# 1-Acetyl-beta-carboline

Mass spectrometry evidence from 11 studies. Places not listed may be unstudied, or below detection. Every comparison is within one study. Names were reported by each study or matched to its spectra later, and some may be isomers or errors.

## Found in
cultured cells (Burkholderia sp.); 1 study
cultured cells (Burkholderia thailandensis); 1 study
beer (Hordeum vulgare with Saccharomyces cerevisiae); 1 study
fruit (Passiflora edulis); 1 study
cultured cells (Pseudomonas aeruginosa); 1 study
yeast (Saccharomyces cerevisiae); 1 study
cultured cells (Streptomyces sp. 11-1-2); 1 study
grape (Vitis vinifera); 1 study
cultured cells (Xenorhabdus nematophila); 1 study

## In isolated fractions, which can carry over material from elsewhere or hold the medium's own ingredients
cultured cells, culture medium (Cutibacterium acnes with Staphylococcus aureus); 2 studies
cultured cells, culture medium (Cutibacterium acnes); 2 studies
cultured cells, culture medium (Staphylococcus aureus); 2 studies